**Dolichol kinase (DOLK) in Homo sapiens**

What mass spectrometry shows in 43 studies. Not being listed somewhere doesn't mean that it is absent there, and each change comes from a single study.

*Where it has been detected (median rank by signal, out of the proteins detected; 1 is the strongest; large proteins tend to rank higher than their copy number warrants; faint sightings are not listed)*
• diffuse intrinsic pontine glioma cells | rank 2200 of 4100 (1 study)
• CD4+ T cells | rank 3400 of 7700 (1 study)
• IMR-90 cells | rank 3400 of 7500 (1 study)
• RD cells | rank 3600 of 7700 (2 studies, 3300 to 3900)
• OV231 cells | rank 3500 of 7200 (1 study)
• jejunal enterocytes | rank 3600 of 6200 (1 study)
• MCF7 cells | rank 4000 of 7700 (2 studies, 3700 to 4400)
• OVCAR-3 cells | rank 4400 of 8700 (2 studies, 4000 to 4700)
• organotypic epidermis | rank 4000 of 6700 (1 study)
• SaOS-2 cells | rank 4200 of 7000 (1 study)
• liver spheroids | rank 3900 of 5900 (1 study)
• jejunal enteroids | rank 4100 of 6700 (1 study)
• astrocytes | rank 3900 of 5600 (1 study)
• glioblastoma | rank 4700 of 8300 (2 studies, 4400 to 5100)
• glioma stem cells | rank 4400 of 7000 (1 study)
• hepatic stellate cells | rank 4300 of 6400 (1 study)
• PSN1 cells | rank 5100 of 8900 (1 study)
• SW480 cells | rank 5000 of 8500 (1 study)
• cultured cancer cells | rank 5000 of 8300 (1 study)
• A549 cells | rank 5000 of 8100 (3 studies, 4400 to 5900)
• MIA PaCa-2 cells | rank 5100 of 8600 (1 study)
• HepG2 cells | rank 5100 of 8300 (4 studies, 3000 to 5500)
• patient-derived tumoroids | rank 4600 of 6600 (1 study)
• liver sinusoidal endothelial cells | rank 4700 of 6800 (1 study)
• iPSC-derived dopaminergic neurons | rank 5500 of 8800 (1 study)
• Flp-In T-REx 293 cells | rank 5300 of 8300 (1 study)
• BLM cells | rank 5200 of 7700 (1 study)
• induced pluripotent stem cells | rank 5100 of 7300 (1 study)
• SW1463 cells | rank 5800 of 8600 (1 study)

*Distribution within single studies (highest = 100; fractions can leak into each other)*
• thyroid cancer cells 100, upper aerodigestive tract cancer cell lines 97, pleura cancer cell lines 79, ovary cancer cell lines 61, down to stomach cancer cell lines 35
• fractions of neural stem cells: nucleus 100, whole 82, cytosol 50

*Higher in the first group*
• adrenocortical tumour vs normal adrenal tissue — adrenal gland tissue from children — 1.5× (n=32)
• alpha variant SARS-CoV-2 (7 days) vs not infected — human Calu-3 lung adenocarcinoma cells — 1.9× (n=3)
• MERS-CoV infection (24 h) vs mock — human Huh7 hepatoma cells — 1.8× (n=3)
• Inflachromene (5 days) vs untreated — proliferative early-passage human IMR90 lung fibroblasts — 1.7× (n=3)
• day 17 of differentiation vs day 0 — human induced pluripotent stem cells differentiated into keratinocytes in culture — 1.6× (n=5)
• day 7 of neuronal differentiation vs undifferentiated iPSCs — human KOLF2.1J iPSCs differentiated into neurons in culture — 2.8× (n=5)
• day 10 of neuronal differentiation vs undifferentiated iPSCs — human KOLF2.1J iPSCs differentiated into neurons in culture — 2.2× (n=5)
• day 14 of neuronal differentiation vs undifferentiated iPSCs — human KOLF2.1J iPSCs differentiated into neurons in culture — 1.9× (n=5)
• day 21 of neuronal differentiation vs undifferentiated iPSCs — human KOLF2.1J iPSCs differentiated into neurons in culture — 3× (n=5)
• day 28 of neuronal differentiation vs undifferentiated iPSCs — human KOLF2.1J iPSCs differentiated into neurons in culture — 3.6× (n=5)
• day 17 of differentiation vs day 0 iPSCs — human Ff-I01 iPSCs differentiated into hepatocyte-like cells in 2D culture — 7.6× (n=2)
• day 21 of differentiation vs day 0 iPSCs — human Ff-I01 iPSCs differentiated into hepatocyte-like cells in 2D culture — 3.9× (n=3)
• 10 nM R1881 vs ethanol vehicle — human LNCaP cells grown in charcoal-stripped serum medium — 1.8× (n=3)
• compound T (48 h) vs DMSO — human LNCaP cells — 1.8× (n=3)
• doxycycline-induced CTTN knockdown vs uninduced — Mel-167 circulating melanoma tumor cell line with doxycycline-inducible CTTN shRNA — 1.7× (n=3)

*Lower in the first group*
• 22Rv1 prostate cancer cells vs benign RWPE-1 cells, both in MEM — human 22Rv1 prostate cancer cells vs human RWPE-1 benign prostate epithelial cells — 1.7× (n=3)
• chronic heat stress 39 °C for 1 day vs 37 °C, Hsp90β knockout — human HEK293T cells — 2.1× (n=3)
• chronic heat stress 39 °C for 4 days vs 37 °C, Hsp90β knockout — human HEK293T cells — 1.7× (n=3)
• LNCaP prostate cancer cells vs benign RWPE-1 cells, both in MEM — human LNCaP prostate cancer cells vs human RWPE-1 benign prostate epithelial cells — 1.6× (n=3)
• PC3 prostate cancer cells vs benign RWPE-1 cells, both in MEM — human PC3 prostate cancer cells vs human RWPE-1 benign prostate epithelial cells — 1.7× (n=3)
• STAU1 knockdown vs control — human RD embryonal rhabdomyosarcoma cells — 3.1× (n=3)

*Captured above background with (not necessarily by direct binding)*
• x-alk-IAA probe with UV vs without UV — neutravidin pull-downs of clicked probe-labeled proteins from human epithelial cancer cells — quantified only in x-alk-IAA UV (n=4)
• RPAP3 BioID vs EGFP BioID, with FBS — streptavidin pull-downs of BioID-labelled proteins from human Flp-In T-REx 293 cells — quantified only in RPAP3 FBS (n=3)

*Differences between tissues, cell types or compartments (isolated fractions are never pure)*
• nucleus vs cytosol — human neural stem cells — 2× higher (n=4)